Title: ND-15, Complex I-15 kDa in Drosophila melanogaster

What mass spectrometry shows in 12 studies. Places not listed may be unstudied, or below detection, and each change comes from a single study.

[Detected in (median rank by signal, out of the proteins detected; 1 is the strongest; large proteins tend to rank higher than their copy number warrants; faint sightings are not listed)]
  prepupa: no. 570 of 6900 (1 study)
  flight muscle: no. 430 of 2200 (1 study)
  whole body: no. 680 of 4300 (2 studies, 570 to 790)
  larva: no. 960 of 5100 (2 studies, 600 to 1300)
  head: no. 1300 of 5300 (3 studies, 960 to 1900)
  testis: no. 1400 of 5700 (1 study)
  midgut: no. 1200 of 1900 (2 studies, 900 to 1400)

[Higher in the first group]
  whole third instar Drosophila melanogaster larvae | heterozygous tim14 mutation vs mtDNA mutator alone | 1.7-fold (n=4)

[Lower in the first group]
  fat body of third instar Drosophila melanogaster larvae | POLγ exonuclease-deficient mtDNA mutator vs tamas wild-type control | 1.8-fold (n=4)
  dissected guts of adult female Drosophila melanogaster | P. entomophila infection (16 h) vs uninfected | 2.6-fold (n=5)
  indirect flight muscles of adult Drosophila melanogaster | salm knockdown vs wild type | 2.6-fold (n=2)
  whole third instar Drosophila melanogaster larvae | POLγ exonuclease-deficient mtDNA mutator vs tamas wild-type control | 3.6-fold (n=4)
  whole Drosophila melanogaster flies | germ-free vs conventionally reared | 2.1-fold (n=3)

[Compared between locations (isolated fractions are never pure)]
  Drosophila melanogaster | jump muscle vs flight muscle | 8.6-fold lower (n=2)